CRMP2A Dihydropyrimidinase-related protein 2, Gallus gallus

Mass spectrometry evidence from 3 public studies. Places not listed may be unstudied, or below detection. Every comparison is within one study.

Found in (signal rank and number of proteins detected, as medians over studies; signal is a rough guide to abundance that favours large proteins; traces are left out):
- embryonic fibroblasts — #120 of 2300 (1 study)
- midbrain — #190 of 5800 (1 study)
- chondrogenic micromass culture — #200 of 5900 (1 study)

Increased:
- chondrogenic micromass cultures from chicken embryonic limb bud chondroprogenitor cells; day 6 vs day 1 of chondrogenic culture: 1.6x (n=3)